# Caenorhabditis elegans skr-7 (Skp1-related protein) [G5EDY3]

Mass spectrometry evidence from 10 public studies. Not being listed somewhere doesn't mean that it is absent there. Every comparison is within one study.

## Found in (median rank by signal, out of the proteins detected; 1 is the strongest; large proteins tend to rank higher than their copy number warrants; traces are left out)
- embryo	#660 of 1900 (1 study)
- whole organism	#1400 of 4500 (3 studies, 1100 to 2200)
- whole body	#1800 of 4900 (4 studies, 960 to 3200)
- young adult	#2100 of 5400 (1 study)
- whole animal	#3000 of 6000 (1 study)

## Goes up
- whole Caenorhabditis elegans worms | ufd-3 mutant vs wild type | 1.8-fold (n=3)
- whole adult C. elegans worms | day 5 vs day 1 of adulthood, wild type | 2.7-fold (n=4)
- whole adult C. elegans worms | day 15 vs day 1 of adulthood, wild type | 2-fold (n=4)
- 1-day-old adult Caenorhabditis elegans wild-type worms | cisplatin (300 ug/ml, 6 h) vs untreated | 2.2-fold (n=4)

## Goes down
- whole adult C. elegans worms | daf-2(e1370) vs wild type, both at day 15 of adulthood | 2.5-fold (n=4)
- whole adult Caenorhabditis elegans worms fed E. coli HT115 | tif-1A RNAi vs control RNAi at adult day 12 | 1.5-fold (n=5)